== Vitis vinifera VIT_12s0028g02180 (phosphoenolpyruvate carboxylase) [A5AH72] ==

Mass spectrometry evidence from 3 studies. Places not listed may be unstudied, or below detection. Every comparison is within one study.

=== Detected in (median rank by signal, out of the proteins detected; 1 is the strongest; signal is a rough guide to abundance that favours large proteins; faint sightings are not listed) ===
* berry skin — rank 190 of 1000 (1 study)
* young leaf — rank 300 of 2400 (1 study)
* berry mesocarp — rank 220 of 1400 (1 study)
* young leaf (Vitis vinifera with Grapevine red blotch virus) — rank 310 of 2400 (1 study)
* leaf (Vitis vinifera with Grapevine red blotch virus) — rank 370 of 3000 (1 study)
* berry skin (Vitis vinifera with Vitis berlandieri with Vitis riparia) — rank 230 of 1000 (1 study)
* leaf — rank 500 of 2900 (1 study)
* berry skin (Vitis vinifera with Vitis labrusca) — rank 280 of 820 (1 study)
* leaf petiole (Vitis vinifera with Grapevine red blotch virus) — rank 1400 of 4000 (1 study)
* leaf petiole — rank 1600 of 3900 (1 study)

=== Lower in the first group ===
* post-veraison vs pre-veraison — berry mesocarp of Niagara Rosada grapevine — 2.7× (n=3)
* post-veraison vs veraison — berry mesocarp of Niagara Rosada grapevine — 1.9× (n=3)